## Danio rerio eif4h – Eukaryotic translation initiation factor 4H

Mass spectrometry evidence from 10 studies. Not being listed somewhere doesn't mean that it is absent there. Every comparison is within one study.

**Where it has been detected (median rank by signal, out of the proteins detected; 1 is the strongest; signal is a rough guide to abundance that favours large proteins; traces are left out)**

larval trunk; rank 700 of 5700 (1 study)
endothelial cells; rank 480 of 2000 (1 study)
embryo; rank 580 of 2700 (2 studies, 490 to 660)
heart atrium; rank 340 of 830 (1 study)
ventricle; rank 850 of 5000 (1 study)
PAC2 cells; rank 970 of 6400 (1 study)
atrium; rank 960 of 5300 (1 study)
liver; rank 1100 of 5200 (1 study)
eye; rank 1000 of 2700 (1 study)
sperm; rank 2200 of 4700 (1 study)